## PC P-16:0_22:4

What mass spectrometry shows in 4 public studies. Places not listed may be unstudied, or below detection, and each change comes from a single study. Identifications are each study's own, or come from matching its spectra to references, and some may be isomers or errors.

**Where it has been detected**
dedifferentiated liposarcoma cells (Homo sapiens): 1 study
subcutaneous adipose tissue (Homo sapiens): 1 study
visceral adipose tissue (Homo sapiens): 1 study
aortic valve (Homo sapiens): 1 study
U2OS cells (Homo sapiens): 1 study

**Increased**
dimerizer (24 h) vs untreated, in human U2OS osteosarcoma cells expressing Dmr-PERK: 1.9x (n=3)